Title: Os05g0553700 (Os05g0553700 protein), Oryza sativa

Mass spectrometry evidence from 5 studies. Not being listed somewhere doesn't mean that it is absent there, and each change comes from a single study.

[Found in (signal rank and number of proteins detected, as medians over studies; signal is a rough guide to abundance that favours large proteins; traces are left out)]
* shoot	#590 of 4300 (1 study)
* shoot (Oryza sativa with Rhizoctonia solani)	#610 of 4300 (1 study)
* seed	#1800 of 6000 (1 study)
* leaf	#2100 of 7500 (3 studies, 1300 to 2800)

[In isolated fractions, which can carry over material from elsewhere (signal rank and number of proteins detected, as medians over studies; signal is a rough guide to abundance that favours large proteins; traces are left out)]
* shoot, extracellular vesicles	#47 of 3900 (1 study)
* shoot, extracellular vesicles (Oryza sativa with Rhizoctonia solani)	#74 of 3300 (1 study)
* etiolated seedling, plasma membrane	#67 of 1500 (1 study)
* leaf sheath, plasma membrane	#87 of 1900 (1 study)
* leaf, plasma membrane	#120 of 2000 (1 study)